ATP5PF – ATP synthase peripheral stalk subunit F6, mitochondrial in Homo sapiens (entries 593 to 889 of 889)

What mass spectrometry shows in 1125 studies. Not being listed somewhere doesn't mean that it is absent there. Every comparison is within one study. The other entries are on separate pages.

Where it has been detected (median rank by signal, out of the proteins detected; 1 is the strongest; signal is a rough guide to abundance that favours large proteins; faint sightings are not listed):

- JJN-3 cells	no. 3000 of 8400 (1 study)
- PNT1A cells	no. 2400 of 5300 (1 study)
- PL-21 cells	no. 2500 of 5700 (1 study)
- ovarian clear cell carcinoma cells	no. 2600 of 6100 (1 study)
- 1BR3-hTERT cells	no. 2900 of 7400 (1 study)
- lung microvascular endothelial cells	no. 2200 of 4600 (1 study)
- SKM-1 cells	no. 2600 of 6000 (1 study)
- fibroblasts	no. 2800 of 7000 (4 studies, 1800 to 3600)
- ovarian carcinoma	no. 2200 of 4400 (1 study)
- HFFF-TERT fibroblasts (Homo sapiens with human cytomegalovirus)	no. 2600 of 5800 (1 study)
- Caco-2 cells (Homo sapiens with Severe acute respiratory syndrome coronavirus 2)	no. 2400 of 5100 (4 studies, 860 to 4900)
- stratum corneum	no. 2000 of 3500 (1 study)
- podocytes	no. 1700 of 2400 (1 study)
- endothelial cells	no. 2200 of 4300 (1 study)
- PSN1 cells	no. 3300 of 8900 (1 study)
- SW1990 cells	no. 2900 of 7000 (1 study)
- ABC-1 cells	no. 2000 of 3300 (1 study)
- Patu-T cells	no. 1800 of 2800 (1 study)
- organotypic epidermis	no. 2900 of 6700 (1 study)
- synovial membrane	no. 2900 of 7000 (1 study)
- placenta barrier model	no. 2900 of 7000 (1 study)
- SET-2 cells	no. 2700 of 5900 (1 study)
- LS1034 cells	no. 3100 of 7900 (1 study)
- SNU-423 cells	no. 2900 of 6600 (1 study)
- glioblastoma stem cells	no. 1900 of 2900 (2 studies, 1600 to 2300)
- trophoblast stem cells	no. 2600 of 5200 (2 studies, 2000 to 3200)
- retina	no. 2300 of 4100 (2 studies, 750 to 3900)
- RERF-LC-KJ cells	no. 2100 of 3300 (1 study)
- iPSC-derived microglia	no. 2900 of 6500 (3 studies, 560 to 3000)
- valve interstitial cells	no. 3200 of 7600 (1 study)
- low-density neutrophils	no. 2100 of 3200 (1 study)
- perirhinal cortex	no. 2600 of 4900 (1 study)
- brainstem	no. 2400 of 4000 (1 study)
- 143B cells	no. 2500 of 4500 (1 study)
- GSC456 glioblastoma stem cells	no. 3200 of 7000 (1 study)
- KYSE-270 cells	no. 3400 of 8300 (1 study)
- liver spheroids	no. 2300 of 3700 (2 studies, 1000 to 3600)
- enteroids	no. 3100 of 6300 (1 study)
- cervical squamous cell carcinoma cells	no. 3100 of 6300 (1 study)
- macrophages	no. 2400 of 3900 (1 study)
- pancreatic stroma	no. 2800 of 5300 (1 study)
- metastatic pancreatic ductal adenocarcinoma tumor	no. 3300 of 7000 (1 study)
- OVCAR-8 cells	no. 3100 of 6300 (2 studies, 2200 to 4100)
- stem cell-derived islets	no. 2700 of 4700 (1 study)
- BxPC-3 cells	no. 2300 of 3300 (3 studies, 860 to 2300)
- THP-1 macrophages (Homo sapiens with Vaccinia virus)	no. 3400 of 7200 (1 study)
- B cells	no. 2800 of 4900 (2 studies, 1400 to 4200)
- liver metastasis	no. 3400 of 7000 (1 study)
- dermal lymphatic endothelial cells	no. 2800 of 4600 (1 study)
- IGROV1 cells	no. 3000 of 5200 (1 study)
- iPSC-derived myoblasts	no. 3100 of 5700 (1 study)
- KURAMOCHI cells	no. 3000 of 5100 (1 study)
- fibroblasts (Homo sapiens with Murine respirovirus)	no. 3600 of 7300 (1 study)
- cancer cell lines	no. 3500 of 6900 (2 studies, 2000 to 4900)
- CaOV3 cells	no. 3000 of 5000 (1 study)
- embryoid bodies	no. 3600 of 7200 (1 study)
- gingival fibroblasts (Homo sapiens with Human alphaherpesvirus 1)	no. 3100 of 5200 (1 study)
- 1321N1 cells	no. 4500 of 11000 (1 study)
- melanoma	no. 3400 of 6100 (2 studies, 3100 to 3600)
- AML blasts	no. 3300 of 5800 (2 studies, 2100 to 4500)
- A549-hACE2 cells	no. 3600 of 6700 (1 study)
- IMR-90 cells	no. 4000 of 8500 (1 study)
- KM12 cells	no. 2900 of 4300 (1 study)
- COR-L24 cells	no. 4100 of 8500 (1 study)
- KBM-7 cells	no. 3900 of 7500 (1 study)
- MDA-MB-231-LM2 cells	no. 3400 of 5600 (1 study)
- Calu-3 cells	no. 3900 of 7400 (2 studies, 2800 to 5000)
- patient-derived tumoroids	no. 3800 of 6600 (1 study)
- Calu-3 cells (Homo sapiens with Severe acute respiratory syndrome coronavirus 2)	no. 4100 of 7500 (2 studies, 3000 to 5200)
- SCaBER cells	no. 3600 of 5400 (1 study)
- EGI-1 cells	no. 3700 of 5800 (1 study)
- pelvis bone marrow	no. 3600 of 5500 (1 study)
- SU.86.86 cells	no. 4400 of 7900 (1 study)
- intestinal epithelial cell monolayers	no. 3700 of 5500 (1 study)
- mesangial cells	no. 4200 of 6800 (1 study)
- T-REx-293 cells	no. 5000 of 8900 (1 study)
- pericytes	no. 4300 of 6500 (1 study)
- pancreatic cancer cells	no. 4200 of 6300 (1 study)
- A549-hACE2 cells (Homo sapiens with Severe acute respiratory syndrome coronavirus 2)	no. 4500 of 6700 (1 study)
- articular chondrocytes	no. 4900 of 7200 (1 study)
- lymphoma cell lines	no. 6000 of 9100 (1 study)

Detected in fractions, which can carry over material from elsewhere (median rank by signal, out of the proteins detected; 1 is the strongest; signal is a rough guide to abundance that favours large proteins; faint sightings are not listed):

- HAP1 cells, mitochondria	no. 30 of 2700 (1 study)
- IMR-5 cells, plasma membrane	no. 56 of 4500 (1 study)
- HCT116 cells, mitochondria	no. 45 of 2700 (1 study)
- hippocampus, RIPA buffer extract	no. 66 of 4200 (1 study)
- K562 cells, mitochondria insoluble fraction	no. 71 of 2700 (1 study)
- Kelly cells, plasma membrane	no. 88 of 3400 (1 study)
- HEK293T cells, mitochondria	no. 90 of 2700 (2 studies, 28 to 150)
- neuroblastoma xenograft, plasma membrane	no. 120 of 4300 (1 study)
- SH-SY5Y cells, plasma membrane	no. 160 of 4600 (1 study)
- C91/PL cells, virions (Homo sapiens with Human T-lymphotropic virus 1)	no. 110 of 2100 (1 study)
- brain, extracellular matrix	no. 92 of 1200 (1 study)
- NLF cells, plasma membrane	no. 180 of 4300 (1 study)
- umbilical vein endothelial cells, mitochondria	no. 160 of 2900 (1 study)
- SK-N-BE(2)-C cells, plasma membrane	no. 210 of 4900 (1 study)
- HEK293 cells, mitochondria	no. 180 of 3100 (6 studies, 100 to 440)
- MDS-L cells, nucleus	no. 190 of 2400 (1 study)
- skeletal muscle, mitochondria-enriched fraction	no. 140 of 1100 (1 study)
- NGP cells, plasma membrane	no. 330 of 5500 (1 study)
- NCCIT cells, membranes	no. 260 of 3400 (1 study)
- fibroblasts, mitochondria-enriched membranes	no. 260 of 3100 (1 study)
- hippocampus, extracellular vesicles	no. 140 of 870 (1 study)
- K562 cells, mitochondria soluble fraction	no. 220 of 2200 (1 study)
- caudate nucleus, extracellular vesicles	no. 160 of 840 (1 study)
- K562 cells, lysosomes	no. 360 of 3700 (1 study)
- U2OS cells, mitochondria-enriched membranes	no. 370 of 3900 (1 study)
- substantia nigra, neuromelanin granules	no. 260 of 1800 (1 study)
- cerebral cortex, synaptosomes	no. 180 of 840 (1 study)
- SK-N-AS cells, plasma membrane	no. 410 of 4400 (1 study)
- NBL-S cells, plasma membrane	no. 440 of 4800 (1 study)
- HEK293 cells, exported nanoparticle-condensate complexes	no. 320 of 2500 (1 study)
- MCF7 cells, membrane and organelle fraction	no. 280 of 1800 (1 study)
- K562 cells, mitochondria	no. 390 of 3100 (1 study)
- BLaER1 cells, chromatin	no. 490 of 4800 (1 study)
- retina, RIPA buffer extract	no. 510 of 4600 (1 study)
- HCT116 cells, membranes	no. 430 of 3100 (2 studies, 410 to 460)
- retina, lysis buffer extract	no. 590 of 4400 (1 study)
- U2OS cells, mitochondrial membranes	no. 560 of 3600 (1 study)
- pancreatic cancer cell lines, nucleus	no. 500 of 2800 (1 study)
- retinal pigment epithelium, mitochondria-enriched fraction	no. 610 of 4100 (1 study)
- 16HBE14o- cells, microvesicles	no. 610 of 3800 (1 study)
- PC-3 cells, membranes	no. 680 of 4600 (1 study)
- HEK293 cells, soluble fraction	no. 670 of 4300 (1 study)
- myeloma plasma cells, cell surface	no. 460 of 2000 (1 study)
- MDA-MB-231 cells, mitochondria	no. 480 of 2100 (1 study)
- HEK293 cells, nucleoplasm	no. 610 of 3400 (1 study)
- MDA-MB-231 cells, extracellular vesicles	no. 500 of 2000 (1 study)
- brain white matter, myelin	no. 800 of 4600 (1 study)
- liver, RIPA-soluble fraction	no. 570 of 2200 (1 study)
- umbilical vein endothelial cells, mitochondria (Homo sapiens with Acinetobacter baumannii)	no. 610 of 2600 (1 study)
- fetal cortex cerebroids, soluble ECM fraction	no. 670 of 2800 (1 study)
- hippocampus, lysis buffer extract	no. 880 of 4300 (1 study)
- liver, low-speed pellet	no. 810 of 3600 (1 study)
- pancreatic cancer cell lines, cell surface	no. 820 of 3600 (1 study)
- liver, microsomes	no. 850 of 3800 (1 study)
- fibroblasts, organelles	no. 1100 of 6700 (1 study)
- NB-EBC1 cells, plasma membrane	no. 1000 of 5000 (1 study)
- HAP1 cells, nucleus	no. 720 of 2400 (1 study)
- LAPC-4 cells, extracellular vesicles	no. 1100 of 5600 (1 study)
- induced pluripotent stem cells, mitochondria-enriched membranes	no. 870 of 3300 (1 study)
- fibroblasts, organelles (Homo sapiens with Murine respirovirus)	no. 1200 of 6700 (1 study)
- HCT116 cells, nucleus	no. 940 of 3500 (1 study)
- white matter, extracellular vesicles	no. 1000 of 3500 (1 study)
- AMO-1 cells, cell surface	no. 1000 of 3400 (1 study)
- fibroblasts, nucleus	no. 1500 of 6600 (1 study)
- spinal cord, synaptoneurosomes	no. 1400 of 5500 (1 study)
- cerebral cortex, microvessels	no. 1500 of 6100 (1 study)
- fibroblasts, nucleus (Homo sapiens with Murine respirovirus)	no. 1600 of 6600 (1 study)
- iPSC-derived cardiac fibroblast matrix, decellularized extracellular matrix	no. 1600 of 5700 (1 study)

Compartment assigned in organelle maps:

- mitochondrion	U2OS cells, Flp-In 293 cells, MRC-5 cells, HFFF2 cells, fibroblasts, HEK293 cells, THP-1 cells, iNeurons, CFBE41o- cells, A549 cells

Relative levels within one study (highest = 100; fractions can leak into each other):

- T47D cells 100, HCC1419 cells 79, CAL-51 cells 74, MCF7 cells 67, down to BT-20 cells 46
- hepatocytes 100, Kupffer cells 90, hepatic stellate cells 16, liver sinusoidal endothelial cells 9
- RKO cells 100, induced pluripotent stem cells 32, HT-29 cells 25
- HL-60 cells 100, OCI-AML2 cells 74, Kasumi-1 cells 74, OCI-AML5 cells 71, down to SET-2 cells 23
- SK-MEL-1 cells 100, RPMI-7951 cells 57, A375 cells 56, SH-4 cells 55, down to SK-MEL-3 cells 43
- TT cells 100, KYSE-270 cells 61, COR-L24 cells 44, SU.86.86 cells 33
- Hs 766T cells 100, AsPC-1 cells 92, MIA PaCa-2 cells 78, PL45 cells 49
- Caco-2 cells membranes 100
- skull 100, vertebra 68, pelvis 30
- cancer-associated fibroblasts culture medium 100, lung cancer cell lines culture medium 73, colorectal cancer cell lines culture medium 65, pancreatic cancer cell lines culture medium 52
- HPAC cells 100, AsPC-1 cells 88, SW1990 cells 23, PANC-1 cells 18, down to Panc 10.05 cells 8
- OVSAHO cells 100, SK-OV-3 cells 69, JHOC-5 cells 64, KURAMOCHI cells 62, down to ES-2 cells 36
- bone marrow reticulocytes 100
- MDA-MB-231 cells mitochondria 100, T47D cells mitochondria 55, MCF-12F cells mitochondria 6
- MCF10A cells 100, BT-549 cells 38, MDA-MB-231 cells 10

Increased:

- human A375 melanoma cells | vemurafenib (24 h) vs untreated | 1.6-fold (n=3)
- human A549 cells | PR8 virus with NS1 F103/M106 infection vs mock | 1.5-fold (n=6)
- human A673 Ewing sarcoma cells | 3D culture vs 2D adherent culture, control shGFP cells | 1.8-fold (n=3)
- chromatin fraction of human BLaER1 cells | 24 h after induction vs uninduced, both DMSO vehicle | 2-fold (n=3)
- human DU145 prostate cancer cells | GC7 vs untreated | 4.2-fold (n=3)
- human HEK293 cells | MFN2-FLAG re-expression vs MFN2 knockout | 1.6-fold (n=5)
- human HEK293T cells | CerS6-Flag transfection vs empty vector | 2.1-fold (n=4)
- human HEK293T cells | NDUFS2 knockout vs wild type | 2.1-fold (n=3)
- human HEK293T cells | ATP5PD knockout vs wild type | 1.9-fold (n=3)
- human HMC3 microglial cells | narciclasine (24 h) vs DMSO | 1.6-fold (n=3)
- human HMC3 microglial cells | Torin2 (24 h) vs DMSO | 1.6-fold (n=3)
- human Huh7 hepatoma cells | MERS-CoV infection (24 h) vs mock | 4.1-fold (n=3)
- human Huh7 hepatoma cells | SARS-CoV infection (24 h) vs mock | 2.6-fold (n=3)
- induced hepatocytes differentiated from human iPSCs in culture vs human induced pluripotent stem cells | induced hepatocytes vs iPSCs, both control | 1.7-fold (n=5)
- H9 human embryonic stem cells differentiating into induced neurons by NGN2 induction | day 8 vs day 0 of neuronal differentiation | 2-fold (n=2)
- H9 human embryonic stem cells differentiating into induced neurons by NGN2 induction | day 10 vs day 0 of neuronal differentiation | 2.8-fold (n=2)
- human iPSC-derived NGN2-induced glial-free excitatory neurons (igNeurons) differentiated from iPSCs | day 40 neurons vs undifferentiated iPSCs | 2.6-fold (n=3)
- human iPSC-derived cells carrying doxycycline-inducible NGN2, cultured feeder-free | day 7 of neuronal induction vs undifferentiated iPSCs | 2.5-fold (n=3)
- human KOLF2.1J iPSCs differentiated into neurons in culture | day 7 of neuronal differentiation vs undifferentiated iPSCs | 4.3-fold (n=5)
- human KOLF2.1J iPSCs differentiated into neurons in culture | day 10 of neuronal differentiation vs undifferentiated iPSCs | 3.7-fold (n=5)
- human KOLF2.1J iPSCs differentiated into neurons in culture | day 14 of neuronal differentiation vs undifferentiated iPSCs | 5.2-fold (n=5)
- human KOLF2.1J iPSCs differentiated into neurons in culture | day 21 of neuronal differentiation vs undifferentiated iPSCs | 7.3-fold (n=5)
- human KOLF2.1J iPSCs differentiated into neurons in culture | day 28 of neuronal differentiation vs undifferentiated iPSCs | 4.9-fold (n=5)
- human NGN3-inducible iPSC-derived neurons (NGN3m line) differentiated in culture | day 5 vs day 0 of doxycycline-induced NGN3 differentiation | 1.9-fold (n=3)
- human NGN3-inducible iPSC-derived neurons (NGN3m line) differentiated in culture | day 5 vs day 3 of doxycycline-induced NGN3 differentiation | 1.8-fold (n=3)
- human Ff-I01 iPSCs differentiated into hepatocyte-like cells in 2D culture | day 13 of differentiation vs day 0 iPSCs | 1.5-fold (n=3)
- human Ff-I01 iPSCs differentiated into hepatocyte-like cells in 2D culture | day 17 of differentiation vs day 0 iPSCs | 2.7-fold (n=2)
- human Ff-I01 iPSCs differentiated into hepatocyte-like cells in 2D culture | day 21 of differentiation vs day 0 iPSCs | 1.8-fold (n=3)
- human jejunal enteroids derived from adult stem cells | apical-out suspension culture vs Matrigel culture, both in differentiation medium for 6 days | 1.7-fold (n=4)
- human JMSU1 bladder cancer cells | erdafitinib-resistant vs parental | 1.6-fold (n=3)
- immortalized human KM155C25 skeletal muscle satellite cells | differentiation day 1 (24 h) vs proliferating myoblasts (day -1) | 1.4-fold (n=3)
- immortalized human KM155C25 skeletal muscle satellite cells | differentiation day 2 (48 h) vs proliferating myoblasts (day -1) | 1.5-fold (n=3)
- immortalized human KM155C25 skeletal muscle satellite cells | differentiation day 3 (72 h) vs proliferating myoblasts (day -1) | 1.7-fold (n=3)
- immortalized human KM155C25 skeletal muscle satellite cells | differentiation day 4 (96 h) vs proliferating myoblasts (day -1) | 1.8-fold (n=3)
- human MDA-MB-231 triple-negative breast cancer cells | TR-57 (150 nM, 48 h) vs DMSO vehicle | 4.7-fold (n=11)
- WHO grade I meningioma tumour tissue from patients | formalin-fixed paraffin-embedded vs fresh frozen preservation | 2.7-fold (n=8)
- human mesenchymal stem cells during induced adipogenic differentiation | day 2 vs day 0 of adipogenic induction, no inhibitor | 1.7-fold (n=3)
- human MM.1S multiple myeloma cells | E14 (1 µM, 18 h) vs DMSO | 2.2-fold (n=4)
- human PaTu-8902 pancreatic cancer cells | 5 uM brequinar (7 days) vs DMSO | 2.3-fold (n=3)
- human PaTu-8988T pancreatic cancer cells | 5 uM brequinar (24 h) vs DMSO | 1.7-fold (n=3)
- in vitro differentiated human SGBS adipocytes | 10 µM TBBPA vs DMSO (8 days) | 1.8-fold (n=4)
- in vitro differentiated human SGBS adipocytes | 10 µM TBBPS vs DMSO (8 days) | 1.5-fold (n=4)
- human SH-SY5Y neuroblastoma cells | retinoic acid in 10% FBS for 6 days vs undifferentiated | 1.5-fold (n=3)
- human SH-SY5Y neuroblastoma cells | retinoic acid then retinoic acid plus TPA in 10% FBS for 6 days vs undifferentiated | 1.5-fold (n=3)
- human SH-SY5Y neuroblastoma cells | retinoic acid then retinoic acid plus TPA in 3% FBS for 6 days vs undifferentiated | 1.5-fold (n=3)
- human SH-SY5Y neuroblastoma cells | differentiation for 10 days vs undifferentiated, wild type | 2-fold (n=3)
- vastus lateralis skeletal muscle of adult men | long-term endurance training vs untrained, in men | 1.6-fold (n=9)
- vastus lateralis skeletal muscle of adult women | long-term endurance training vs untrained, in women | 1.6-fold (n=8)
- patient-derived SU-DIPGXIII diffuse midline glioma cells | FB23-2 (8 µM, 24 h) vs DMSO | 2.5-fold (n=3)
- human SW620 colorectal cancer cells | oxaliplatin vs untreated, both with scramble siRNA | 6.6-fold (n=3)
- human SW620 colorectal cancer cells | oxaliplatin vs untreated, both with OGT knockdown | 3.6-fold (n=3)
- PMA-differentiated human THP-1 macrophages vs human THP-1 cells | PMA-differentiated M0 macrophages vs undifferentiated THP-1 monocytes | 1.9-fold (n=3)
- human U937 promonocytic cells | DON plus prostratin vs untreated | 1.3-fold (n=3)
- human UM-Chor1 chordoma cells expressing Cas9 | TBXT-inhibiting DARPin D4 vs control DARPin E3_5, both with non-targeting sgRNA | 2-fold (n=3)
- tissue-engineered human veins | reconditioning with whole blood vs decellularized | 2.1-fold (n=15)
- human WPMY-1 prostate stromal cells | miR-141 overexpression vs scrambled control | 1.5-fold (n=3)

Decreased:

- human A375 melanoma cells | gemcitabine (20 nM, 24 h) vs untreated | 1.8-fold (n=3)
- human A549-hACE2 cells | SARS-CoV-2 infection vs mock infection, both with DMSO | 1.6-fold (n=2)
- primary B cells isolated from human peripheral blood and cultured | EBV infection (2 days) vs uninfected | 1.5-fold (n=3)
- primary B cells isolated from human peripheral blood and cultured | EBV infection (4 days) vs uninfected | 1.4-fold (n=3)
- human BT-549 breast cancer cells vs human MCF-10A breast epithelial cells | BT-549 triple-negative breast cancer cells vs non-tumorigenic MCF-10A cells | 2.6-fold (n=9)
- human Calu-3 lung adenocarcinoma cells | ancestral SARS-CoV-2 (7 days) vs not infected | 1.3-fold (n=3)
- extracellular vesicles isolated from the interstitium of human colon tissue | colon tumour vs non-tumour mucosa | 2.3-fold (n=10)
- formalin-fixed paraffin-embedded tissue from colorectal cancer patients | primary colorectal cancer tumour vs normal colon tissue | 1.8-fold (n=16)
- colorectal adenocarcinoma tissue of colorectal cancer patients vs colonic mucosa of colorectal cancer patients | colorectal adenocarcinoma vs matched benign colonic mucosa | 1.8-fold (n=15)
- 10-week cortical organoids differentiated from human induced pluripotent stem cells vs human induced pluripotent stem cells (UCLiOO017-A-1 line) | cortical organoids (IDMA medium) vs undifferentiated iPSCs | 9.2-fold (n=3)
- 10-week cortical organoids differentiated from human induced pluripotent stem cells vs human induced pluripotent stem cells (UCLiOO017-A-1 line) | cortical organoids (BrainPhys medium) vs undifferentiated iPSCs | 7.6-fold (n=3)
- embryoid bodies differentiated from human hi12 iPSCs vs human hi12 induced pluripotent stem cells | embryoid bodies vs iPSCs | 1.5-fold (n=3)
- primary normal human epidermal keratinocytes (NHEK) expanded in culture | UVA irradiation (7 days) vs unirradiated | 2.3-fold (n=3)
- human HCT116 colorectal cancer cells | BRG1 knockout after 8 months vs early time point | 1.4-fold (n=2)
- human HCT116 colorectal cancer cells | CSC-enriched spheroids in serum-free 3D culture vs adherent parental cells in serum-containing medium | 1.7-fold (n=3)
- human HEK293 cells | MFN2 knockout vs wild type | 1.6-fold (n=5)
- human HEK293 cells | ATP5F1B knockout vs wild type | 25-fold (n=3)
- human HEK293 wild-type cells | hypoxia (1% O2, 1 week) vs normoxia (21% O2) | 2-fold (n=3)
- mitoplasts from human HEK293 cells | ATPAF1, ATPAF2 and FMC1 triple knockout vs wild type | 4.8-fold (n=2)
- human HEK293T cells | NDUFB10 knockout vs wild type | 1.6-fold (n=3)
- human HEK293T cells | MG132 vs DMSO in complete medium | 1.8-fold (n=4)
- human HEK293T cells | MLN4924 vs DMSO in complete medium | 1.6-fold (n=4)
- human HEK293T cells | MG132 vs DMSO in cysteine-free medium | 2-fold (n=4)
- CD34-positive hematopoietic stem cells from mobilized peripheral blood of healthy donors, expanded in vitro | 14 days on 2D polystyrene vs day 0 | 1.6-fold (n=4)
- CD34-positive hematopoietic stem cells from mobilized peripheral blood of healthy donors, expanded in vitro | 14 days on 3D PDMS scaffolds vs day 0 | 1.6-fold (n=4)
- human HT-1080 fibrosarcoma cells | miR-940 overexpression vs control pre-miR transfection | quantified only in control miR (n=4)
- H9 human embryonic stem cells differentiating into induced neurons by NGN2 induction | day 1 vs day 0 of neuronal differentiation | 3.9-fold (n=2)
- H9 human embryonic stem cells differentiating into induced neurons by NGN2 induction | day 2 vs day 0 of neuronal differentiation | 4.3-fold (n=2)
- H9 human embryonic stem cells differentiating into induced neurons by NGN2 induction | day 4 vs day 0 of neuronal differentiation | 4.5-fold (n=2)
- H9 human embryonic stem cells differentiating into induced neurons by NGN2 induction | day 6 vs day 0 of neuronal differentiation | 3.8-fold (n=2); this study has 4 more such comparisons
- human iPSC-derived NGN2-induced glial-free excitatory neurons (igNeurons) differentiated from iPSCs | day 15 vs day 9 of differentiation | 1.7-fold (n=3)
- human iPSC-derived (KOLF2.1J) neurons differentiated for 21 days | H1N1 (MOI 5, 48 h) vs mock infection | 1.5-fold (n=3)
- liver tissue from patients with hepatocellular carcinoma | hepatocellular carcinoma tumor vs adjacent non-tumor tissue | 2.5-fold (n=124)
- formalin-fixed paraffin-embedded liver tissue from patients with hepatocellular carcinoma | lymphocyte-rich hepatocellular carcinoma vs adjacent normal tissue | 3-fold (n=13)
- human MCF7 breast cancer cells | long-term estrogen-deprived (LTED) vs parental, both serum-starved and unstimulated | 2.3-fold (n=3)
- human MDA-MB-231 breast cancer cells vs human MCF-10A breast epithelial cells | MDA-MB-231 triple-negative breast cancer cells vs non-tumorigenic MCF-10A cells | 10-fold (n=9)
- human induced pluripotent stem cell-derived retinal pigment epithelium monolayers | 48 h after enzymatic dissociation vs undissociated monolayer | 1.9-fold (n=3)
- full-thickness skin biopsies from leg wounds of healthy older adults | 7 days after wounding vs 1 day after wounding | 1.3-fold (n=14)
- human SKOV3-IP1 ovarian cancer cells | 500 nM decitabine vs untreated | 1.6-fold (n=3)

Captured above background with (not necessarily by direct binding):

- anti-HA pull-downs from human A549 cells expressing HA-tagged viral proteins | HA-SARS-CoV-2 NSP6 pull-down vs control pull-down | 14-fold (n=4)
- anti-FLAG pull-downs from human cultured cells | TMEM126A-Flag pull-down vs wild-type control, digitonin | 3.3-fold (n=3)
- Strep-tag pull-downs from human HEK293 cells | One-STrEP-LGP2 pull-down vs One-STrEP-Cherry pull-down | quantified only in LGP2 bait (n=3)
- GFP-Trap pull-downs from human HEK-293 T-REx Flp-In cells | GFP-METTL9 pull-down vs GFP alone | 19-fold (n=3)
- anti-FLAG pull-downs from human HEK293 cells | COX4-FLAG pull-down vs untagged control | 9.4-fold (n=3)
- GFP-Trap pull-downs from human HEK293 Flp-In T-REx cells | ATP5MG-tFT pull-down vs ILE-Deg-tFT pull-down | 3.4-fold (n=4)
- GFP-Trap pull-downs from human HEK293 Flp-In T-REx cells | ATP5MG-tFT pull-down vs pull-down from cells without fusion protein | 3.5-fold (n=4)
- Strep-Tactin pull-downs from human HEK293 Jump-In cells expressing Strep-HA tagged bait | SLC6A8 wild-type pull-down vs GFP alone | 15-fold (n=2)
- streptavidin pull-downs of biotin-labelled proteins from human HEK293 cells expressing mitochondrial matrix-targeted APEX2 | MTS-APEX2 labelling pull-down vs negative control | quantified only in MTS-APEX2 (n=3)
- GFP-Trap pull-downs from human HEK293T cells transiently expressing split-Venus constructs | ARL6IP1 homodimer (V1-ARL6IP1/V2-ARL6IP1) pull-down vs Venus control | quantified only in ARL6IP1 homodimer (n=3)
- GFP-Trap pull-downs from human HEK293T cells transiently expressing split-Venus constructs | ARL6IP1-FAM134B heterodimer (V1-ARL6IP1/V2-FAM134B) pull-down vs Venus control | quantified only in Heterodimer (n=3)
- anti-GFP BiCAP pull-downs from human HEK293T cells co-expressing V1 and V2 constructs | FAM134B BiCAP pull-down vs control vector pull-down | 2.6-fold (n=3)
- anti-GFP BiCAP pull-downs from human HEK293T cells co-expressing V1 and V2 constructs | FAM134B BiCAP pull-down vs control vector pull-down, both with Torin 1 | 2.6-fold (n=3)
- anti-FLAG pull-downs from human HEK293T cells | induced MC089-FLAG pull-down vs empty vector pull-down | quantified only in MC089 induced (n=4)
- human HEK293T cells expressing EMC3-mScarlet epitope-tag constructs | ER-tag anti-HA IP vs control-tag IP | quantified only in ER IP (n=3)
- GFP-Trap pull-downs from lentivirally transduced human HUVECs | mEGFP-SEC22B pull-down vs mEGFP alone pull-down | 6.8-fold (n=3)
- RIME pull-downs from human LNCaP prostate cancer cells | ARNTL pull-down vs IgG, cells in FBS | quantified only in ARNTL FBS (n=4)

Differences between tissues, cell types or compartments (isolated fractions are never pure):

- extracellular vesicles isolated by density gradient from postmortem brain tissue of individuals with Alzheimer's disease | density fraction 7 (mitochondria-enriched EVs) vs fraction 4 (endo-lysosomal-enriched EVs) | quantified only in Fraction 7 (n=8)
- archival FFPE triple-negative breast cancer tissue, laser-microdissected cellular neighborhoods | immune-enriched vs tumor-enriched cellular neighborhood | 1.6-fold lower (n=4)
- Homo sapiens culture medium | CAF secretome vs colorectal cancer cell secretome | 1.6-fold higher (n=9)
- Homo sapiens CD4+ T cells | membrane/organelle fraction vs cytosol, resting cells | 7.9-fold higher (n=3)
- laser-capture microdissected formalin-fixed lung tissue from humans | fibroblastic foci vs IPF alveoli | 4-fold higher (n=12)
- Homo sapiens | foreskin fibroblasts vs HS980 embryonic stem cells | 1.4-fold lower (n=3)
- human HEK293T cells expressing cleavable epitope-tagged REEP5 | microsomes vs cell lysate | 3.2-fold lower (n=3)
- Homo sapiens | Huh-7 Lunet hepatoma cells vs HEK293 cells | 1.5-fold higher (n=4)
- Homo sapiens | hiPS cells vs HEK293 cells, both carrying inducible KRAB-dCas9 | 2-fold higher (n=3)
- extracellular vesicles from conditioned medium of human Jurkat cells | 30,000 g pellet vs 10,000 g pellet | 3.1-fold lower (n=3)
- Homo sapiens | liver sinusoidal endothelial cells vs hepatocytes | 9.2-fold lower (n=3)
- laser-microdissected formalin-fixed paraffin-embedded lung sections from people with idiopathic pulmonary fibrosis | blood vessels vs alveoli | 1.9-fold higher (n=3)
- Homo sapiens | hSYN1::dTomato+ neurons vs SOX2::EGFP+ progenitors at day 60 | 1.6-fold higher (n=3)
- Homo sapiens | hSYN1::dTomato+ neurons vs SOX2::EGFP+ progenitors at day 90 | 1.6-fold higher (n=3)
- Homo sapiens | hSYN1::dTomato+ neurons vs SOX2::EGFP+ progenitors at day 120 | 1.4-fold higher (n=3)
- Homo sapiens | stroma vs tumor epithelium | 1.7-fold lower (n=15)
- Homo sapiens | RKO cells vs iPSCs | 3.1-fold higher (n=3)
- Homo sapiens | skull vs pelvis | 3.2-fold higher (n=15)
- Homo sapiens | type 2 vs type 1 fibres, before training | 3.8-fold lower (n=4)
- laser-microdissected formalin-fixed post-mortem human brain tissue | white matter vs cortex in control brain | 9-fold lower (n=3)